## High-fat diet versus chow: cecal content lipids in 129S1/SvImJ mice

129S1/SvImJ mice ate either a grain-based chow or a purified high-fat diet with 60% of calories from fat, from 7 to 11 weeks of age. The high-fat-fed mice also received plain placebo drinking water from 6 weeks of age. Cecal contents were collected after a 2-hour fast, and lipids were measured by reversed-phase LC-MS in positive ion mode.

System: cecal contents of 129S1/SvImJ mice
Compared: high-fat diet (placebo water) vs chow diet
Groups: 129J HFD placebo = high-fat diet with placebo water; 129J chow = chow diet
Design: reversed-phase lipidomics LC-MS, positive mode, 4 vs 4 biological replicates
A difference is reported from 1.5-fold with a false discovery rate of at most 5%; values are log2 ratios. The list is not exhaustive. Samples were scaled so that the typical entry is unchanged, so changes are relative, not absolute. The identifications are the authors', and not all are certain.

Of 108 compounds compared, 6 were higher and 11 lower in “129J HFD placebo” than in “129J chow”.

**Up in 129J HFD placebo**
compound	log2 fold change	q
CE 18:0	+2.8	0.006
TG 51:0	+2.2	0.006
PE 40:6	+1.6	0.01
PC 38:4	+1.4	0.009
CE 18:1	+1.3	0.009
PE 38:4	+1.1	0.01

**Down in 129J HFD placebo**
compound	log2 fold change	q
LPE 16:0	-5.1	0.0006
CE 20:5	-5.0	0.009
CE 20:3	-4.8	0.0003
Cer 18:1;O2/24:1	-4.8	0.0006
PC 16:0_20:4	-4.6	0.0003
LPC 18:2	-3.4	0.009
SM 18:1;O2/24:0	-2.3	0.009
TG 55:2	-2.1	0.009
LPC 18:1	-2.1	0.03
PC 36:3	-1.8	0.009

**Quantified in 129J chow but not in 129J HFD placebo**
metabolite	replicates detected
PE 32:0	4/4

Cholesteryl esters of 20:5 and 20:3 fall steeply on the high-fat diet, while saturated CE 18:0 rises. Lysophosphatidylcholines LPC 18:2 and 18:1 also fall. Unabsorbed dietary lipid reaches the cecum, so part of this pattern reflects the different fatty acid make-up of the two diets.